**Glutathione peroxidase (Fjoh_2944) in Flavobacterium johnsoniae**

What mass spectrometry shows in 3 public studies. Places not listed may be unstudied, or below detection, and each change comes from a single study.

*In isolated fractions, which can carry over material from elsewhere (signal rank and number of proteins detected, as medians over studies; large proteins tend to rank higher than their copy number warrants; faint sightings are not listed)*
* cultured cells, culture medium; #110 of 1200 (1 study)
* cultured cells, outer membrane; #340 of 1800 (1 study)

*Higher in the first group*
* membranes of Flavobacterium johnsoniae UW101 bamA depletion strain grown in CYE medium | BamA depletion (aTC removed 6 h) vs BamA induced (with aTC) | 2.1× (n=3)